# PC 16:0_20:4;O

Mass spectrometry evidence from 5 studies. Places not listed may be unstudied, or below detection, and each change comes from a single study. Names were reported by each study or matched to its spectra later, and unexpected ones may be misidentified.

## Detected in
MDA-MB-231 cells (Homo sapiens)  1 study
blood plasma (Homo sapiens)  1 study
liver (Mus musculus)  1 study

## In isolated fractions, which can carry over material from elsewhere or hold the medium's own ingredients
skeletal muscle, mitochondria (Mus musculus)  1 study

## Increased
human MDA-MB-231 breast cancer cells; 1 µM RSL3 vs DMSO, 4 h: 1.8x (n=3)
human MDA-MB-231 breast cancer cells; 10 µM RSL3 vs DMSO, 4 h: 1.8x (n=3)
human MDA-MB-231 breast cancer cells; 1 µM RSL3 (2 h) vs DMSO: 1.6x (n=6)
human MDA-MB-231 breast cancer cells; 1 µM compound 1 (2 h) vs DMSO: 3.4x (n=3)
human MDA-MB-231 breast cancer cells; 3 µM compound 1 (2 h) vs DMSO: 3.6x (n=3)
human MDA-MB-231 breast cancer cells; 10 µM compound 1 (2 h) vs DMSO: 4x (n=3); this study has 4 more such comparisons

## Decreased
human MDA-MB-231 breast cancer cells; Zeb1 knockdown vs control shRNA, DMSO, 2 h: 3.2x (n=3)
human MDA-MB-231 breast cancer cells; Zeb1 knockdown vs control shRNA, 1 µM RSL3, 2 h: 5.1x (n=3)
human MDA-MB-231 breast cancer cells; RSL3 plus ferrostatin-1 vs RSL3 alone, 1 µM RSL3 for 2 h: 1.9x (n=3)